# Equus caballus F6ZNY8 E2 ubiquitin-conjugating enzyme

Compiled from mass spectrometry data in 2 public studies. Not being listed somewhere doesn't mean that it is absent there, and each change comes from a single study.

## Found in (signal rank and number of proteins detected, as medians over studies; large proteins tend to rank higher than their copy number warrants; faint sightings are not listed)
• superficial digital flexor tendon: no. 390 of 4600 (1 study)
• common digital extensor tendon: no. 420 of 3800 (1 study)
• deep digital flexor tendon: no. 480 of 3900 (1 study)
• articular cartilage: no. 500 of 3000 (1 study)